== IP13216p (tank) in Drosophila melanogaster ==

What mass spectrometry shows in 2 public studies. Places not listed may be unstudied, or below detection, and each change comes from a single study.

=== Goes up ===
P. entomophila infection (6 h) vs uninfected — dissected guts of adult male Drosophila melanogaster — 1.9× (n=5)
P. entomophila infection (16 h) vs uninfected — dissected guts of adult male Drosophila melanogaster — 1.9× (n=5)
P. entomophila infection (16 h) vs uninfected — dissected guts of adult female Drosophila melanogaster — 2.7× (n=5)

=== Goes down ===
salm knockdown vs wild type — indirect flight muscles of adult Drosophila melanogaster — 2.1× (n=2)